## Homo sapiens CD68 (Macrosialin)

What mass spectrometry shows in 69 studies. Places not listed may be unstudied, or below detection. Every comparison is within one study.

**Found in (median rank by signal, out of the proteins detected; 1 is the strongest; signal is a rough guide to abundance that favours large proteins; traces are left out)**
  IMR-90 cells [no. 440 of 7500 (1 study)]
  monocyte-derived macrophages [no. 490 of 5700 (5 studies, 88 to 2300)]
  microglia [no. 630 of 7200 (1 study)]
  circulating osteoprogenitor cells [no. 400 of 2900 (1 study)]
  macrophages [no. 600 of 3900 (1 study)]
  cultured adipocytes [no. 960 of 6000 (1 study)]
  ML-2 cells [no. 1200 of 5800 (1 study)]
  pancreatic stroma [no. 1300 of 5300 (1 study)]
  iPSC-derived macrophages [no. 1200 of 4500 (4 studies, 800 to 2300)]
  monocytes (Homo sapiens with Zika virus) [no. 990 of 2800 (1 study)]
  OCI-AML3 cells [no. 1400 of 6000 (1 study)]
  hepatic stellate cells [no. 1600 of 6400 (1 study)]
  sonicate fluid [no. 1200 of 2700 (1 study)]
  THP-1 cells (Homo sapiens with Mycobacterium marinum) [no. 1300 of 3100 (1 study)]
  liver sinusoidal endothelial cells [no. 2000 of 6800 (1 study)]
  jejunal mucosa [no. 1900 of 6400 (1 study)]
  iPSC-derived microglia [no. 1400 of 3100 (3 studies, 130 to 4500)]
  peripheral blood leukemia cells [no. 1900 of 5500 (1 study)]
  MV4-11 cells [no. 2000 of 6700 (2 studies, 940 to 3200)]
  skin fibroblasts [no. 1800 of 5100 (2 studies, 840 to 2800)]
  exocrine pancreas parenchyma [no. 2000 of 5900 (1 study)]
  peripheral blood AML blasts [no. 2000 of 5500 (1 study)]
  THP-1 macrophages [no. 1800 of 3900 (2 studies, 740 to 2900)]
  hepatocytes [no. 2100 of 5100 (1 study)]
  U-87 MG cells [no. 2500 of 7400 (1 study)]
  subcutaneous adipose tissue [no. 1900 of 3900 (1 study)]
  A549-ACE2 cells (Homo sapiens with Severe acute respiratory syndrome coronavirus 2) [no. 2300 of 5700 (1 study)]
  A549-ACE2 cells (Homo sapiens with Severe acute respiratory syndrome-related coronavirus) [no. 2300 of 5700 (1 study)]
  EOL-1 cells [no. 2300 of 5900 (1 study)]
  platelets [no. 2000 of 3800 (2 studies, 1600 to 2400)]
  jejunal enteroids [no. 2600 of 6700 (1 study)]
  MOLM-13 cells [no. 2500 of 5800 (1 study)]
  HFF-1 cells (Homo sapiens with Monkeypox virus) [no. 1800 of 3000 (1 study)]
  jejunal enterocytes [no. 2600 of 6200 (1 study)]
  A549-ACE2 cells [no. 2500 of 5700 (1 study)]
  lung tumor [no. 2800 of 6800 (2 studies, 2400 to 3200)]
  bronchoalveolar lavage fluid [no. 2300 of 4600 (1 study)]
  synovial fibroblasts [no. 2700 of 6000 (1 study)]
  3D bone model [no. 2100 of 3300 (1 study)]
  neutrophils [no. 2600 of 5000 (1 study)]
  THP-1 cells (Homo sapiens with Semliki Forest virus) [no. 2700 of 4900 (1 study)]
  OCI-AML2 cells [no. 3200 of 6100 (1 study)]
  bronchial epithelial cells [no. 3100 of 5500 (1 study)]
  Mono-Mac-6 cells [no. 3300 of 6000 (1 study)]
  bronchial epithelial cells (Homo sapiens with Severe acute respiratory syndrome-related coronavirus) [no. 3200 of 5400 (1 study)]
  AML blasts [no. 3100 of 5000 (1 study)]
  melanoma [no. 3400 of 6100 (2 studies, 1600 to 5100)]
  leukemic stem/progenitor cells [no. 3900 of 7800 (1 study)]
  bronchial epithelial cells (Homo sapiens with Severe acute respiratory syndrome coronavirus 2) [no. 3300 of 5400 (1 study)]
  U937 cells [no. 3200 of 4900 (1 study)]
  PL-21 cells [no. 3400 of 5700 (1 study)]
  cardiac endothelial cells [no. 4200 of 8400 (1 study)]
  kidney endothelial cells [no. 4300 of 8500 (1 study)]
  liver metastasis [no. 3900 of 7000 (1 study)]
  PANC-1 cells [no. 4700 of 8600 (1 study)]
  MM6 cells [no. 3900 of 5900 (1 study)]
  ovarian tumor [no. 4200 of 6400 (1 study)]
  mobilized peripheral blood CD34+ cells [no. 4900 of 8300 (1 study)]
  PC-3 cells [no. 4700 of 7500 (1 study)]
  GAMG cells [no. 4600 of 7400 (1 study)]
  brain endothelial cells [no. 5200 of 8500 (1 study)]
  lung endothelial cells [no. 5200 of 8500 (1 study)]
  aortic endothelial cells [no. 5400 of 8600 (1 study)]
  NCI-H2030 cells [no. 5400 of 7900 (1 study)]
  SK-MEL-28 cells [no. 6700 of 11000 (1 study)]

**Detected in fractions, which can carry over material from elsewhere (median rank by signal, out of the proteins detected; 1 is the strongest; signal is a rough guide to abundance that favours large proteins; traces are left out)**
  IMR-90 cells, soluble fraction [no. 280 of 7100 (1 study)]
  engineered vascular tissue, soluble extract [no. 980 of 8100 (1 study)]
  SK-N-AS cells, plasma membrane [no. 1100 of 4400 (1 study)]
  engineered vascular tissue, ECM-enriched extract (guanidine) [no. 2200 of 7800 (1 study)]

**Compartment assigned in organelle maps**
  lysosome [SGBS preadipocytes]

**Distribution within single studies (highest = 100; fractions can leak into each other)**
  Kupffer cells 100, hepatic stellate cells 5, hepatocytes 2, liver sinusoidal endothelial cells 2
  MM1 cells 100, ML-2 cells 66, THP-1 cells 51, OCI-AML3 cells 50, down to NB4 cells 1

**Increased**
  bleomycin (60 ug/mL, 72 h) vs DMSO control — human A549 lung adenocarcinoma cells — 2.3-fold (n=5)
  osteogenic induction for 14 days vs growth medium (day 0), mock control cells — human ASC/TERT1 adipose-derived mesenchymal stem cells carrying an empty vector — 1.8-fold (n=3)
  neoplastic parenchyma vs histologically healthy acinar parenchyma — microdissected parenchymal regions of pancreas from pancreatic ductal adenocarcinoma patients — 2.7-fold (n=9)
  TGFB1 (10 ng/mL, 48 h) vs untreated — human HCCLM3 hepatocellular carcinoma cells — 2.3-fold (n=3)
  vaccinia virus infection (18 h) vs mock — human HFFF-TERT fibroblasts, cell-surface glycoprotein enrichment — 2.9-fold (n=2)
  iPSC-derived endothelial cells (day 21) vs undifferentiated iPSCs — human iPSC-derived endothelial cells vs human induced pluripotent stem cells — quantified only in iEC (n=3)
  basal-out suspension culture vs Matrigel culture, both in differentiation medium for 6 days — human jejunal enteroids derived from adult stem cells — 2.7-fold (n=4)
  apical-out suspension culture vs Matrigel culture, both in differentiation medium for 6 days — human jejunal enteroids derived from adult stem cells — 5.6-fold (n=4)
  lymphocyte-rich hepatocellular carcinoma vs adjacent normal tissue — formalin-fixed paraffin-embedded liver tissue from patients with hepatocellular carcinoma — 2.2-fold (n=13)
  10 nM R1881 vs ethanol vehicle — human LNCaP cells grown in charcoal-stripped serum medium — quantified only in R1881 (n=3)
  10 µM KBU2046 (72 h) vs DMSO vehicle — human PC3 prostate cancer cells — 3.4-fold (n=3)
  Semliki Forest virus infection vs mock — human THP-1 cells — 2.6-fold (n=4)
  PMA-differentiated M0 macrophages vs undifferentiated THP-1 monocytes — PMA-differentiated human THP-1 macrophages vs human THP-1 cells — 4-fold (n=3)
  M1-like polarization (IFN-gamma + LPS) vs M0 macrophages — PMA-differentiated human THP-1 macrophages — 1.7-fold (n=3)
  tRNALeu(TAA) transfection vs no tRNA, both with 100 nM camptothecin — human TOV-112D ovarian cancer cells treated with transfection reagent — 1.7-fold (n=3)

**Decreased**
  serum starvation (0.01% FBS, 1 day) vs complete medium — proliferative early-passage human IMR90 lung fibroblasts — 1.6-fold (n=3)
  LPS (100 ng/ml, 24 h) vs untreated — human iPSC-derived microglia from healthy control lines — 2.3-fold (n=2, technical repeats)
  M1 polarization (LPS + IFN-gamma) vs M2 polarization (IL-4 + IL-13) — in vitro polarized macrophages derived from blood monocytes of healthy donors — 2.9-fold (n=3)
  RMC-7977 (24 h) vs DMSO — human PANC-1 pancreatic cancer cells — 1.8-fold (n=3)
  RMC-7977 (168 h) vs DMSO — human PANC-1 pancreatic cancer cells — 2.5-fold (n=3)
  10 µM TCBPA vs DMSO (8 days) — in vitro differentiated human SGBS adipocytes — 1.6-fold (n=4)
  periprosthetic joint infection vs non-infectious arthroplasty failure — sonicate fluid from arthroplasty components removed at revision surgery from people — 2-fold (n=24)

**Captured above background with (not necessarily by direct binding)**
  673A-Ald probe pull-down vs DMSO no-probe control — streptavidin pull-downs from human cells with doxycycline-induced NRAS Q61R expression after 14 days of senescence induction — quantified only in 673A-Ald probe (n=4)

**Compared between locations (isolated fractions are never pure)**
  fibroblast-like synoviocytes vs mesenchymal stromal cells — Homo sapiens — 5.2-fold higher (n=5)